## Os04g0382300 protein (Os04g0382300), Oryza sativa

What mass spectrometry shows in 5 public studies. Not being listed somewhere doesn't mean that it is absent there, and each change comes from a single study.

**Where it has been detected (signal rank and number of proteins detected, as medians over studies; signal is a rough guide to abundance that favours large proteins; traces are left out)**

- shoot (Oryza sativa with Rhizoctonia solani) — no. 1300 of 4300 (1 study)
- shoot — no. 1400 of 4300 (1 study)
- seedling — no. 1500 of 4200 (1 study)
- leaf — no. 2100 of 7500 (3 studies, 1500 to 3300)
- seed — no. 3100 of 6000 (1 study)

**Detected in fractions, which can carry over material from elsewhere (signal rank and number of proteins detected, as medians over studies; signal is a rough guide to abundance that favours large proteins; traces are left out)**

- shoot, extracellular vesicles — no. 1000 of 3900 (1 study)

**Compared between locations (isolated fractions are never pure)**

- Oryza sativa | seed vs leaf | 2.9x lower (n=3)